Drosophila melanogaster MCTS1 – Malignant T-cell-amplified sequence 1 homolog

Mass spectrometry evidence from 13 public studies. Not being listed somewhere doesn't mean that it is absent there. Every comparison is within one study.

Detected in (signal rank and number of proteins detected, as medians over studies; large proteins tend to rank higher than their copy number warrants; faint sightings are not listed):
- preblastoderm embryo extract [#570 of 2500 (1 study)]
- testis [#920 of 5700 (1 study)]
- prepupa [#1100 of 6900 (1 study)]
- embryo [#700 of 1600 (1 study)]
- S2R+ cells [#1400 of 4200 (1 study)]
- S2 cells (Drosophila melanogaster with Cricket paralysis virus) [#900 of 1400 (1 study)]
- midgut [#1400 of 2400 (1 study)]
- flight muscle [#1400 of 2200 (1 study)]
- head [#2400 of 5300 (3 studies, 1500 to 2600)]
- larva [#2500 of 5100 (2 studies, 2300 to 2700)]

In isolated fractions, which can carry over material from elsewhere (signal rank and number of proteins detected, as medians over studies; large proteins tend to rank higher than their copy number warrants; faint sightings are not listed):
- L2-4 cells, chromatin [#380 of 3400 (1 study)]
- L2-4 cells, soluble nuclear extract [#560 of 3800 (1 study)]